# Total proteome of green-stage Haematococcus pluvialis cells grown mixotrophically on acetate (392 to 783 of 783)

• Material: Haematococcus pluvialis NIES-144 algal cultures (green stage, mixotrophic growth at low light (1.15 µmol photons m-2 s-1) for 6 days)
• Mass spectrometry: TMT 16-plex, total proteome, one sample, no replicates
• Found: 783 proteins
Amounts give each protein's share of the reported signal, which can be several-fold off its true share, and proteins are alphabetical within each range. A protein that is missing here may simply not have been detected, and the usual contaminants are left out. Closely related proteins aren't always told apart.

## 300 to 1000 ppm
• Glutamate dehydrogenase (A0A2K9RG56)
• Light-independent protochlorophyllide reductase iron-sulfur ATP-binding protein (chlL) [A0A0S2IDE5]
• TYR_PHOSPHATASE_2 domain-containing protein (HaLaN_00311) [A0A699YIQ3]
• Oil globule associated protein (HaLaN_00343) [A0A699YFJ9]
• Uncharacterized protein (HaLaN_00441) [A0A699YJ04]
• Uncharacterized protein (HaLaN_00495) [A0A699YFZ2]
• Glutaredoxin-dependent peroxiredoxin (HaLaN_00546) [A0A699Y9J9]
• LCI420 protein (HaLaN_00555) [A0A699Y705]
• Dynamin-type G domain-containing protein (HaLaN_00572) [A0A699YGD6]
• Uncharacterized protein (HaLaN_00808) [A0A699YH47]
• Proteasome subunit alpha type (HaLaN_01053) [A0A699YAN7]
• Putative thylakoid-associated phosphatase 38 (HaLaN_01163) [A0A699YFB0]
• Glutaredoxin-dependent peroxiredoxin (HaLaN_01255) [A0A699YFH4]
• Uncharacterized protein (HaLaN_01298) [A0A699ZZP5]
• GrpE protein homolog (HaLaN_01407) [A0A699YFU9]
• GMC_OxRdtase_N domain-containing protein (HaLaN_01510) [A0A699YBT2]
• RRM domain-containing protein (HaLaN_01711) [A0A699YA09]
• MPN domain-containing protein (HaLaN_01818) [A0A699YGN8]
• ACT domain-containing protein (HaLaN_02107) [A0A699YWA2]
• High light-induced nuclease (HaLaN_02746) [A0A699YJ00]
• Phosphoglycerate kinase (HaLaN_02826) [A0A699ZII9]
• Pre-mRNA-splicing factor SLU7 (HaLaN_03083) [A0A699YMY9]
• Photosystem I 8.1 kDa protein (HaLaN_03145) [A0A699YG21]
• Chlorophyll a-b binding protein, chloroplastic (HaLaN_03355) [A0A699YZ58]
• ATP synthase subunit alpha (HaLaN_03720) [A0A699YR74]
• Biotin carboxyl carrier protein of acetyl-CoA carboxylase (HaLaN_04131) [A0A699YS07]
• Biotin carboxylase (HaLaN_04167) [A0A699YMK9]
• Magnesium chelatase H subunit (HaLaN_04178) [A0A699YQ71]
• Uncharacterized protein (HaLaN_04436) [A0A699YRB8]
• Component of cytosolic 80S ribosome and 60S large subunit (HaLaN_04499) [A0A699YJE5]
• S1 motif domain-containing protein (HaLaN_04517) [A0A699Z1Y3]
• Caltractin (HaLaN_04551) [A0A699ZQT4]
• GTP-binding nuclear protein (HaLaN_04686) [A0A699YRH5]
• UBA_e1_C domain-containing protein (HaLaN_04780) [A0A699YS33]
• Mediator of RNA polymerase II transcription subunit 36a (HaLaN_04892) [A0A699Z2U3]
• SOR_SNZ domain-containing protein (HaLaN_04959) [A0A699ZR06]
• Formamidase (HaLaN_05101) [A0A699YSH5]
• Uncharacterized protein (HaLaN_05227) [A0A699YIH1]
• Histone H2B (HaLaN_05354) [A0A699YJ24]
• Histone H2B (HaLaN_05363) [A0A699YJ08]
• SEC1 family transport protein SLY1 (HaLaN_05454) [A0A699YLI2]
• FAD-binding FR-type domain-containing protein (HaLaN_05531) [A0A699YL68]
• Importin subunit alpha (HaLaN_05616) [A0A699YLW7]
• CobW C-terminal domain-containing protein (HaLaN_05805) [A0A699YUL6]
• IMP--aspartate ligase (HaLaN_05812) [A0A699YK69]
• RRM domain-containing protein (HaLaN_06153) [A0A699YKK7]
• Alpha-1,4 glucan phosphorylase (HaLaN_06173) [A0A699Z5S4]
• Aspartate transaminase (HaLaN_06291) [A0A699YMX9]
• Nucleoplasmin-like domain-containing protein (HaLaN_06420) [A0A699YWV4]
• Uncharacterized protein (HaLaN_06502) [A0A699YTN5]
• Dihydrolipoamide acetyltransferase component of pyruvate dehydrogenase complex (HaLaN_06534) [A0A699YVN1]
• Ribosomal protein (HaLaN_06553) [A0A699Z6L1]
• Glucose-6-phosphate 1-dehydrogenase (HaLaN_06760) [A0A699YPV1]
• Lysine--tRNA ligase (HaLaN_06828) [A0A699YQ06]
• Ribosomal_S10 domain-containing protein (HaLaN_06849) [A0A699YWZ0]
• Uncharacterized protein (HaLaN_06896) [A0A699YX37]
• Valyl-tRNA synthetase (HaLaN_07390) [A0A699YYI0]
• Flavodoxin-like domain-containing protein (HaLaN_07837) [A0A699YZX8]
• zf-U1 domain-containing protein (HaLaN_07893) [A0A699YXK1]
• Uncharacterized protein (HaLaN_07978) [A0A699Z085]
• 40S ribosomal protein SA (HaLaN_08023) [A0A699YSZ8]
• Mitochondrial import receptor subunit TOM40 (HaLaN_08155) [A0A699YRI7]
• LysM domain-containing protein (HaLaN_08289) [A0A699Z001]
• 40S ribosomal protein S15a (HaLaN_08309) [A0A699Z021]
• TPR_REGION domain-containing protein (HaLaN_08779) [A0A699YUS2]
• PFK domain-containing protein (HaLaN_08996) [A0A699YVA1]
• Uncharacterized protein (HaLaN_09031) [A0A699Z1P3]
• Chaperonin complex component (HaLaN_09237) [A0A699Z269]
• L51_S25_CI-B8 domain-containing protein (HaLaN_09318) [A0A699ZD66]
• Fructose-bisphosphate aldolase (HaLaN_09388) [A0A699Z3E4]
• Mutant dextransucrase (HaLaN_09411) [A0A699ZDD6]
• Uncharacterized protein (HaLaN_09751) [A0A699YW53]
• Chorismate synthase (HaLaN_09873) [A0A699Z3F2]
• Ribonucloprotein (HaLaN_10219) [A0A699Z4K0]
• V-type proton ATPase subunit D (HaLaN_10344) [A0A699YVU2]
• Uncharacterized protein (HaLaN_10648) [A0A699YWF1]
• Pyruvate dehydrogenase E1 component subunit alpha (HaLaN_10782) [A0A699YYP4]
• AICAR transformylase (HaLaN_10828) [A0A699Z5V4]
• Protoporphyrinogen oxidase (HaLaN_11410) [A0A699Z7P3]
• Sacchrp_dh_NADP domain-containing protein (HaLaN_11721) [A0A699Z1U3]
• Eukaryotic translation initiation factor 3 subunit 10 (HaLaN_11983) [A0A699Z2C9]
• Uncharacterized protein (HaLaN_12009) [A0A699Z944]
• F1F0 ATP synthase subunit 6 (HaLaN_12278) [A0A699Z097]
• Lipoyl-binding domain-containing protein (HaLaN_12495) [A0A699Z3J3]
• Cytochrome c (HaLaN_12515) [A0A699ZA90]
• Uncharacterized protein (HaLaN_12808) [A0A699ZAZ0]
• Glutaredoxin-dependent peroxiredoxin (HaLaN_12990) [A0A699ZL87]
• PHB domain-containing protein (HaLaN_13128) [A0A699Z286]
• Uncharacterized protein (HaLaN_13200) [A0A699Z3T0]
• NAD(P)-bd_dom domain-containing protein (HaLaN_13230) [A0A699ZC23]
• Small nuclear ribonucleoprotein Sm D3 (HaLaN_13613) [A0A699ZCS8]
• Acetohydroxyacid synthase 6 (HaLaN_13633) [A0A699ZDW8]
• Ribosomal protein S27A component of cytosolic 80S ribosome and 40S small subunit (HaLaN_13705) [A0A699Z4Y2]
• Beta-coat protein (HaLaN_13936) [A0A699ZDS1]
• 26S proteasome regulatory subunit (HaLaN_14079) [A0A699Z5R5]
• FAS1 domain-containing protein (HaLaN_14407) [A0A699Z504]
• RRM domain-containing protein (HaLaN_14442) [A0A699Z539]
• PSII 6.1 kDa protein (HaLaN_14558) [A0A699ZFI3]
• Sec-independent protein translocase protein TatA (HaLaN_14947) [A0A699ZFN4]
• Mitochondrial carrier protein (HaLaN_15380) [A0A699ZI74]
• AAA domain-containing protein (HaLaN_15779) [A0A699ZB30]
• ATP sulfurylase 1 (HaLaN_15787) [A0A699ZSJ9]
• Uncharacterized protein (HaLaN_15924) [A0A699Z8R1]
• Uncharacterized protein (HaLaN_15995) [A0A699ZHZ5]
• Rhodanese domain-containing protein (HaLaN_16172) [A0A699ZKB4]
• 3-oxoacyl-[acyl-carrier-protein] reductase (HaLaN_16400) [A0A699Z9Y9]
• Histone H1/5 (HaLaN_16536) [A0A699ZBT5]
• Uncharacterized protein (HaLaN_16587) [A0A699ZAC8]
• ATP phosphoribosyltransferase (HaLaN_17237) [A0A699ZNT6]
• Cystathionine gamma-synthase (HaLaN_17574) [A0A699ZGZ2]
• DEAD box RNA helicase CiRH11 (HaLaN_17707) [A0A699ZF94]
• Uncharacterized protein (HaLaN_17892) [A0A699ZDN7]
• eIF2B_5 domain-containing protein (HaLaN_18203) [A0A699ZIS4]
• T-complex protein 1 subunit delta (HaLaN_18222) [A0A699YP70]
• Receptor for egg jelly (HaLaN_18228) [A0A699ZYB6]
• Uncharacterized protein (HaLaN_18276) [A0A699ZN42]
• 40S ribosomal protein S26 (HaLaN_18351) [A0A699ZFX0]
• Large ribosomal subunit protein uL3c (HaLaN_18435) [A0A699ZQV4]
• Enhancer of rudimentary (HaLaN_18533) [A0A699ZR35]
• Orotate phosphoribosyltransferase (HaLaN_18624) [A0A699ZGK2]
• RNA helicase (HaLaN_18775) [A0A699ZHN5]
• AAA domain-containing protein (HaLaN_18906) [A0A699ZG75]
• ClpB_D2-small domain-containing protein (HaLaN_18908) [A0A699ZS50]
• Catalase (HaLaN_19142) [A0A699ZSP7]
• Citrate synthase (HaLaN_19151) [A0A699ZSP0]
• Uncharacterized protein (HaLaN_19289) [A0A699ZGP6]
• NADH dehydrogenase [ubiquinone] 1 alpha subcomplex subunit 13 (HaLaN_19308) [A0A6A0A011]
• Homoserine dehydrogenase (HaLaN_19889) [A0A699ZK81]
• Bifunctional aspartokinase/homoserine dehydrogenase 2, chloroplastic (HaLaN_19890) [A0A699ZUM8]
• Protein kinase domain-containing protein (HaLaN_19987) [A0A699ZIT9]
• Iso_dh domain-containing protein (HaLaN_20491) [A0A699ZKZ7]
• Iso_dh domain-containing protein (HaLaN_20492) [A0A6A0A1M0]
• Tryptophan synthase (HaLaN_20681) [A0A699ZU41]
• DEK_C domain-containing protein (HaLaN_20926) [A0A6A0A3C4]
• NADPH-protochlorophyllide oxidoreductase (HaLaN_21149) [A0A699ZXR8]
• Uncharacterized protein (HaLaN_21353) [A0A699ZVQ5]
• Calvin cycle protein CP12, chloroplastic (HaLaN_21579) [A0A699ZM40]
• Uncharacterized protein (HaLaN_21934) [A0A699ZX44]
• V-type proton ATPase subunit G (HaLaN_22062) [A0A699ZZM7]
• Malate synthase (HaLaN_22228) [A0A6A0A3K5]
• SHSP domain-containing protein (HaLaN_22260) [A0A6A0A0M5]
• EF-hand domain-containing protein (HaLaN_22295) [A0A699ZNU4]
• Histone H2A (HaLaN_22382) [A0A699ZPF2]
• Uncharacterized protein (HaLaN_22556) [A0A699ZYF1]
• Serine/threonine-protein phosphatase (HaLaN_22572) [A0A6A0A3V7]
• NAD_binding_1 domain-containing protein (HaLaN_22609) [A0A6A0A095]
• AAA domain-containing protein (HaLaN_22688) [A0A699ZSE1]
• Rieske domain-containing protein (HaLaN_22846) [A0A6A0A0T0]
• Dolichyl-diphosphooligosaccharide--protein glycosyltransferase 48 kDa subunit (HaLaN_23466) [A0A699ZWC8]
• PPIase cyclophilin-type domain-containing protein (HaLaN_23645) [A0A6A0A2E7]
• AAA domain-containing protein (HaLaN_23722) [A0A699ZUU9]
• Histone H4 (HaLaN_24030) [A0A699ZXU1]
• Large ribosomal subunit protein bL17c (HaLaN_24106) [A0A699ZTN0]
• Phosphorylase (HaLaN_24372) [A0A6A0A2T5]
• Peptidylprolyl isomerase (HaLaN_24563) [A0A699ZU57]
• Uncharacterized protein (HaLaN_24950) [A0A6A0A4Y0]
• RRM domain-containing protein (HaLaN_24957) [A0A6A0A323]
• Uncharacterized protein (HaLaN_25103) [A0A699ZZP4]
• Mitochondrial-processing peptidase subunit beta (HaLaN_25153) [A0A699ZWS6]
• Alpha-1,4 glucan phosphorylase (HaLaN_25486) [A0A6A0A525]
• ArsA_ATPase domain-containing protein (HaLaN_25623) [A0A6A0A0E9]
• Ribosomal_L2_C domain-containing protein (HaLaN_25972) [A0A699ZXE9]
• Protein transport protein SEC23 (HaLaN_26121) [A0A6A0A5K5]
• NAD(P)-binding domain-containing protein (HaLaN_26178) [A0A6A0A5N6]
• NAD(P)-bd_dom domain-containing protein (HaLaN_26525) [A0A6A0A6E5]
• Uncharacterized protein (HaLaN_26906) [A0A6A0A7F6]
• 60S ribosomal protein L31 (HaLaN_27249) [A0A6A0A8C6]
• Uncharacterized protein (HaLaN_27325) [A0A6A0A898]
• phosphoglycolate phosphatase (HaLaN_27328) [A0A6A0A8J5]
• Ribonuclease (HaLaN_27500) [A0A6A0A8B1]
• Inorganic diphosphatase (HaLaN_27691) [A0A6A0A8P7]
• Alpha-1,4 glucan phosphorylase (HaLaN_27737) [A0A6A0A8T0]
• Aconitate hydratase, mitochondrial (HaLaN_27846) [A0A6A0AAX5]
• Serine/threonine-protein phosphatase 2A 55 kDa regulatory subunit B (HaLaN_27896) [A0A6A0A957]
• GST C-terminal domain-containing protein (HaLaN_28323) [A0A6A0AAL9]
• Chlorophyll a-b binding protein, chloroplastic (HaLaN_28406) [A0A6A0AA98]
• DJ-1_PfpI domain-containing protein (HaLaN_28623) [A0A6A0AB42]
• Actin (HaLaN_28726) [A0A6A0AB97]
• VWFA domain-containing protein (HaLaN_28985) [A0A6A0ABQ7]
• Probable 6-phosphogluconolactonase (HaLaN_29087) [A0A699ZRP6]
• Complex1_30kDa domain-containing protein (HaLaN_29142) [A0A6A0ACL9]
• Rhodanese domain-containing protein (HaLaN_29323) [A0A6A0ADV9]
• 40S ribosomal protein S17 (HaLaN_29767) [A0A6A0A2V5]
• FAD_binding_3 domain-containing protein (HaLaN_29984) [A0A6A0AFH2]
• Rieske domain-containing protein (HaLaN_30515) [A0A699Z6U6]
• S1 motif domain-containing protein (HaLaN_30714) [A0A6A0AIC0]
• Ribosomal_L18e/L15P domain-containing protein (HaLaN_30983) [A0A699YRH8]
• Peptidylprolyl isomerase (HaLaN_31304) [A0A6A0AHT4]
• NAD(P)-bd_dom domain-containing protein (HaLaN_31534) [A0A6A0AH89]
• 40S ribosomal protein S25 (HaLaN_31855) [A0A6A0AI92]
• Formate tetrahyrofolate ligase (HaLaN_32056) [A0A6A0AJ29]
• Mitochondrial aconitate hydratase (HaLaN_32991) [A0A6A0AP04]
• Photosystem I P700 chlorophyll a apoprotein A1 (psaA) [A0A0S2IDD7]
• Photosystem I P700 chlorophyll a apoprotein A2 (psaB) [A0A0S2ID14]
• Cytochrome b559 subunit beta (psbF) [A0A0S2IDV2]
• 50S ribosomal protein L14, chloroplastic (rpl14) [A0A0S2ICW7]
• Ribosomal protein L32 (rpl32) [A0A0S2ID46]
• 30S ribosomal protein S14, chloroplastic (rps14) [A0A0S2IDI5]
• Hypothetical chloroplast RF1 (SG3EUKT974564.1) [A0A2K9YRR7]
• Superoxide dismutase (sod1) [Q3L2Z3]
• Photosystem I assembly protein Ycf4 (ycf4) [A0A0S2IDD5]

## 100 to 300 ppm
• 4-(cytidine-5-diphospho)-2-C-methyl-D-erythritol kinase (cmk) [A0A0H3V8I0]
• [Acyl-carrier-protein] S-malonyltransferase (G9B656)
• Uncharacterized protein (HaLaN_00629) [A0A699YGJ1]
• ABC transporter domain-containing protein (HaLaN_00719) [A0A699Y7H9]
• Peptidylprolyl isomerase (HaLaN_00973) [A0A699YH50]
• Nucleolar protein, component of C/D snoRNPs (HaLaN_01415) [A0A699YIN9]
• Nfu_N domain-containing protein (HaLaN_01416) [A0A699YBN6]
• RRM domain-containing protein (HaLaN_01614) [A0A699YG96]
• T-complex protein 1 subunit gamma (HaLaN_02255) [A0A699YKG8]
• Uncharacterized protein (HaLaN_02454) [A0A699YL86]
• Uncharacterized protein (HaLaN_03002) [A0A699YF70]
• Uncharacterized protein (HaLaN_03088) [A0A699YJR9]
• Cation_ATPase_N domain-containing protein (HaLaN_03654) [A0A699YEU2]
• Aldo_ket_red domain-containing protein (HaLaN_04350) [A0A699YR50]
• 26S proteasome regulatory subunit (HaLaN_04486) [A0A699YRE4]
• Thioredoxin domain-containing protein (HaLaN_04634) [A0A699Z250]
• T-complex protein 1 subunit beta (HaLaN_04804) [A0A699YRS9]
• Aspartokinase (HaLaN_04927) [A0A699YJQ5]
• Iron-sulfur cluster assembly protein (HaLaN_04958) [A0A699ZF05]
• Flagellar associated protein (HaLaN_04977) [A0A699YJU1]
• Uncharacterized protein (HaLaN_05027) [A0A699YIA5]
• Aspartate--tRNA ligase (HaLaN_05078) [A0A699YSF7]
• Lycopene beta cyclase (HaLaN_05151) [A0A699YIA0]
• Thylakoid lumenal protein (HaLaN_05388) [A0A699YQT9]
• MI domain-containing protein (HaLaN_05516) [A0A699YR51]
• WW domain-containing protein (HaLaN_05679) [A0A699YJH1]
• PCI domain-containing protein (HaLaN_05906) [A0A699YM33]
• AA_TRNA_LIGASE_II domain-containing protein (HaLaN_05908) [A0A6A0A694]
• Glyco_transf_20 domain-containing protein (HaLaN_05935) [A0A699YUX0]
• Uncharacterized protein (HaLaN_06031) [A0A699YKR5]
• GrpE protein homolog (HaLaN_06285) [A0A699YNJ7]
• RRM domain-containing protein (HaLaN_06360) [A0A699YVU0]
• Uncharacterized protein (HaLaN_06381) [A0A699YPK2]
• Serine/threonine-protein phosphatase (HaLaN_06933) [A0A699YUQ8]
• GDP-L-fucose synthase (HaLaN_07000) [A0A699YXC4]
• Transaldolase (HaLaN_07003) [A0A699YMJ0]
• Uroporphyrinogen decarboxylase (HaLaN_07044) [A0A699YPN7]
• Thioredoxin (HaLaN_07387) [A0A699YQF4]
• Methionine adenosyltransferase (HaLaN_07458) [A0A699YPH6]
• Photosystem I reaction center subunit psaK, chloroplastic (HaLaN_07674) [A0A699YQ69]
• C2 calcium-dependent membrane targeting (HaLaN_08342) [A0A699Z0T6]
• NADH dehydrogenase [ubiquinone] flavoprotein 1, mitochondrial (HaLaN_08556) [A0A699ZBE8]
• Uncharacterized protein (HaLaN_08618) [A0A699YZL3]
• PFK domain-containing protein (HaLaN_08997) [A0A699Z1L3]
• Uncharacterized protein (HaLaN_09167) [A0A699Z2S4]
• Aminotran_5 domain-containing protein (HaLaN_09219) [A0A699YUX3]
• Chaperonin complex component (HaLaN_09238) [A0A699YT33]
• Uncharacterized protein (HaLaN_09274) [A0A699Z1J9]
• Pentapeptide repeat-containing protein (HaLaN_09765) [A0A699Z4H4]
• ABM domain-containing protein (HaLaN_10239) [A0A699YVL2]
• DUF3707 domain-containing protein (HaLaN_10446) [A0A699YVY0]
• Oxidoreductase (HaLaN_10734) [A0A699YWL9]
• Uncharacterized protein (HaLaN_11022) [A0A699Z6W4]
• AAA_lid_9 domain-containing protein (HaLaN_11310) [A0A699Z7I0]
• Uncharacterized protein (HaLaN_11447) [A0A699ZHX5]
• R1 protein, alpha-glucan water dikinase (HaLaN_11674) [A0A699Z1Q0]
• Uncharacterized protein (HaLaN_11991) [A0A699ZJ36]
• 14-3-3 protein (HaLaN_12302) [A0A699Z9Q8]
• WD_REPEATS_REGION domain-containing protein (HaLaN_12500) [A0A699ZB86]
• Uncharacterized protein (HaLaN_12693) [A0A699ZKK1]
• LL-diaminopimelate aminotransferase (HaLaN_12726) [A0A699Z450]
• FAD_binding_3 domain-containing protein (HaLaN_12781) [A0A699ZAW7]
• ADP-ribosylation factor GTPase-activating protein AGD7 (HaLaN_12957) [A0A699ZBC4]
• CULLIN_2 domain-containing protein (HaLaN_13018) [A0A699Z4T6]
• Translocon component Tic40-related protein (HaLaN_13291) [A0A699ZC71]
• J domain-containing protein (HaLaN_13845) [A0A699ZEE4]
• Chlorophyll a-b binding protein, chloroplastic (HaLaN_13902) [A0A699ZDN5]
• Guanylate cyclase (HaLaN_14031) [A0A699ZDA6]
• 3-oxoacyl-[acyl-carrier-protein] synthase (HaLaN_14083) [A0A699Z792]
• K Homology domain-containing protein (HaLaN_14532) [A0A699YT80]
• Proteasome endopeptidase complex (HaLaN_14620) [A0A699Z5I5]
• Histone H2A (HaLaN_14697) [A0A699ZGP1]
• 5-methyltetrahydrofolate--homocysteine methyltransferase (HaLaN_14731) [A0A699ZGR5]
• CSD-domain-containing protein (HaLaN_14767) [A0A699ZQ55]
• Heterogeneous nuclear ribonucleoprotein Q acidic domain-containing protein (HaLaN_14956) [A0A699ZGK3]
• Vps53_N domain-containing protein (HaLaN_15215) [A0A699Z729]
• Gp_dh_N domain-containing protein (HaLaN_15403) [A0A699ZA97]
• Uncharacterized protein (HaLaN_15977) [A0A699ZJU2]
• AAA domain-containing protein (HaLaN_15991) [A0A699ZJ86]
• Cytochrome c domain-containing protein (HaLaN_16082) [A0A699ZJM0]
• DEAD box RNA helicase (HaLaN_16122) [A0A699ZCV3]
• Leucine zipper transcription factor-like protein 1 (HaLaN_16583) [A0A699ZAH3]
• PFK domain-containing protein (HaLaN_16662) [A0A699ZJF1]
• Alpha-soluble NSF attachment protein (HaLaN_16766) [A0A699ZJL2]
• Clathrin light chain (HaLaN_16902) [A0A699ZLS0]
• Prolyl endopeptidase (HaLaN_17546) [A0A699ZPS4]
• FTT1 1433 protein (HaLaN_17586) [A0A699ZE94]
• RRM domain-containing protein (HaLaN_17764) [A0A699ZPF3]
• 26S protease regulatory subunit 6A (HaLaN_18048) [A0A699ZQ61]
• Uncharacterized protein (HaLaN_18188) [A0A699ZQ33]
• Protein disulfide-isomerase (HaLaN_19065) [A0A699ZG49]
• Uncharacterized protein (HaLaN_19624) [A0A699ZR90]
• TPT domain-containing protein (HaLaN_19689) [A0A699ZU23]
• Uncharacterized protein (HaLaN_19747) [A0A699ZME8]
• Proteasome subunit alpha type (HaLaN_19789) [A0A699ZVL2]
• Urate oxidase (HaLaN_20380) [A0A699ZX61]
• LYR motif-containing protein 4B (HaLaN_21052) [A0A699ZQI7]
• WW domain-containing protein (HaLaN_21195) [A0A699ZLA3]
• Transketolase_1 domain-containing protein (HaLaN_21341) [A0A699ZZ55]
• 1-deoxy-D-xylulose-5-phosphate synthase 1, chloroplastic (HaLaN_21342) [A0A699ZVP9]
• Charged multivesicular body protein 2a (HaLaN_22221) [A0A699ZZR2]
• Alpha-amylase (HaLaN_22402) [A0A699ZPH1]
• S15 ribosomal protein (HaLaN_22406) [A0A6A0A004]
• 40S ribosomal protein S12 (HaLaN_22450) [A0A699ZQN6]
• Uncharacterized protein (HaLaN_22783) [A0A6A0A0I8]
• Elongation factor P (HaLaN_23038) [A0A699ZT69]
• Ubiquinol oxidase (HaLaN_23084) [A0A699ZVG0]
• Chaperonin complex component (HaLaN_23300) [A0A699ZTT4]
• Chalcone_isomerase domain-containing protein (HaLaN_23813) [A0A6A0A0I1]
• Indole-3-glycerol-phosphate synthase (HaLaN_24317) [A0A6A0A181]
• AIR synthase (HaLaN_24439) [A0A6A0A1D9]
• Calcium-dependent protein kinase (HaLaN_24752) [A0A6A0A3Q0]
• Phosphoserine aminotransferase (HaLaN_24757) [A0A699ZV99]
• T-complex protein 1 subunit eta (HaLaN_25134) [A0A699ZW49]
• ARID domain-containing protein (HaLaN_25166) [A0A6A0A4Z8]
• Protein mago nashi (HaLaN_25206) [A0A6A0A3S1]
• MI domain-containing protein (HaLaN_25315) [A0A699ZVW5]
• Uncharacterized protein (HaLaN_25500) [A0A6A0A526]
• Vacuolar proton pump subunit B (HaLaN_25609) [A0A6A0A3P2]
• Uncharacterized protein (HaLaN_25684) [A0A6A0A3R4]
• ABC transporter domain-containing protein (HaLaN_25905) [A0A699ZY14]
• Uncharacterized protein (HaLaN_25999) [A0A699ZAP9]
• TOG domain-containing protein (HaLaN_26109) [A0A6A0A5F8]
• ATP-synt_ab domain-containing protein (HaLaN_26412) [A0A6A0A678]
• RRM domain-containing protein (HaLaN_26570) [A0A6A0A6F1]
• Lead, cadmium, zinc and mercury transporting ATPase, copper-translocating P-type ATPase (HaLaN_26683) [A0A6A0A7H0]
• DUF2470 domain-containing protein (HaLaN_26702) [A0A6A0A6Z3]
• Nuclear pre-mRNA splicing factor and U1 snRNP component (HaLaN_26950) [A0A6A0A8H6]
• Putative epimerase (HaLaN_27078) [A0A6A0A7R7]
• Fe2OG dioxygenase domain-containing protein (HaLaN_27428) [A0A6A0A8J6]
• Translocase of outer mitochondrial membrane (HaLaN_27849) [A0A6A0ABE2]
• Inosine-5-monophosphate dehydrogenase (HaLaN_28449) [A0A6A0AAH5]
• Uncharacterized protein (HaLaN_28558) [A0A6A0ADB2]
• WPP domain-containing protein (HaLaN_28921) [A0A6A0ABD3]
• SAP domain-containing protein (HaLaN_29199) [A0A6A0ABY2]
• NADH dehydrogenase [ubiquinone] 1 alpha subcomplex subunit 6 (HaLaN_29281) [A0A6A0ACF1]
• Chlorophyll a-b binding protein, chloroplastic (HaLaN_29513) [A0A6A0AD42]
• FeThRed_A domain-containing protein (HaLaN_29731) [A0A6A0AD61]
• NGN domain-containing protein (HaLaN_30063) [A0A6A0AFM9]
• DHO_dh domain-containing protein (HaLaN_31103) [A0A6A0AI58]
• Lyase_1 domain-containing protein (HaLaN_31798) [A0A6A0AIW0]
• AA_TRNA_LIGASE_II domain-containing protein (HaLaN_32102) [A0A6A0AIR9]
• V-type proton ATPase subunit D (HaLaN_32472) [A0A6A0AMZ0]
• 30S ribosomal protein S11, chloroplastic (rps11) [A0A0S2ID64]
• 30S ribosomal protein S7, chloroplastic (rps7) [A0A0S2IDF4]
• 30S ribosomal protein S8, chloroplastic (rps8) [A0A0S2IDX6]

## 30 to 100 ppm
• Glutaredoxin-dependent peroxiredoxin (HaLaN_00226) [A0A699YRJ7]
• Uncharacterized protein (HaLaN_00804) [A0A699YA54]
• TIP120 domain-containing protein (HaLaN_01427) [A0A699YIQ0]
• Putative NADH:ubiquinone oxidoreductase 39 kDa subunit (HaLaN_01869) [A0A699YAN0]
• SPX domain-containing protein (HaLaN_02506) [A0A699ZV66]
• DM2 domain-containing protein (HaLaN_02669) [A0A699YNV8]
• Qa-SNARE protein, Tlg2/syntaxin16-family (HaLaN_03486) [A0A699YZF9]
• 26S proteasome non-ATPase regulatory subunit 2 homolog (HaLaN_04362) [A0A699YI37]
• Peptidyl-prolyl cis-trans isomerase (HaLaN_05095) [A0A699ZE57]
• Thioredoxin domain-containing protein (HaLaN_06343) [A0A699YKZ5]
• CTP_transf_like domain-containing protein (HaLaN_07331) [A0A699YRA7]
• Histone H1/5 (HaLaN_07929) [A0A699YPQ1]
• Histone H1/5 (HaLaN_09443) [A0A699YVF6]
• Uncharacterized protein (HaLaN_09445) [A0A699YTR2]
• Matrin-type domain-containing protein (HaLaN_11515) [A0A699ZI30]
• 2-Hacid_dh domain-containing protein (HaLaN_13493) [A0A699Z300]
• Uncharacterized protein (HaLaN_13955) [A0A699ZNA9]
• GST N-terminal domain-containing protein (HaLaN_14046) [A0A699Z4B8]
• Arsenite-stimulated ATPase (HaLaN_14248) [A0A699ZEJ5]
• Peptidylprolyl isomerase (HaLaN_14511) [A0A699Z595]
• EF-hand domain-containing protein (HaLaN_15051) [A0A699Z6M9]
• ABC transporter domain-containing protein (HaLaN_17589) [A0A699ZP02]
• Uncharacterized protein (HaLaN_19287) [A0A699ZIU8]
• S1 motif domain-containing protein (HaLaN_19495) [A0A699ZJB6]
• Serine/threonine-protein phosphatase (HaLaN_19667) [A0A699ZU65]
• Uncharacterized protein (HaLaN_22376) [A0A699YBQ0]
• Uncharacterized protein (HaLaN_25584) [A0A6A0A4I6]
• Uncharacterized protein (HaLaN_26593) [A0A699Y9R9]
• Uncharacterized protein (HaLaN_27902) [A0A6A0A9G5]
• Uncharacterized protein (HaLaN_29493) [A0A6A0AD53]
• Uncharacterized protein (HaLaN_30691) [A0A6A0AHV9]
• Acetohydroxy-acid synthase small subunit (HaLaN_30822) [A0A6A0AI54]
• Elongation factor (HaLaN_31054) [A0A6A0AI27]
• Alpha-type protein kinase domain-containing protein (HaLaN_31513) [A0A6A0AJY6]
• Uncharacterized protein (HaLaN_32084) [A0A6A0AKJ5]
• 30S ribosomal protein S12, chloroplastic (rps12) [A0A0S2ICS5]

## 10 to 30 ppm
• LsmAD domain-containing protein (HaLaN_04037) [A0A699YHM4]
• Phosphoinositide phosphatase SAC9 (HaLaN_11530) [A0A699Z1E0]
• Uncharacterized protein (HaLaN_17091) [A0A699ZBI0]
• Uncharacterized protein (SG3EUKT976968.1) [A0A2K9YS17]

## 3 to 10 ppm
• non-specific serine/threonine protein kinase (HaLaN_01515) [A0A6A0AA65]
• MFAP1 domain-containing protein (HaLaN_08481) [A0A699YZ96]
• Uncharacterized protein (HaLaN_13990) [A0A699ZDW2]

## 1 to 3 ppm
• Arf-GAP domain-containing protein (HaLaN_15774) [A0A699Z9Q6]
• Uncharacterized protein (HaLaN_25440) [A0A6A0A3Y7]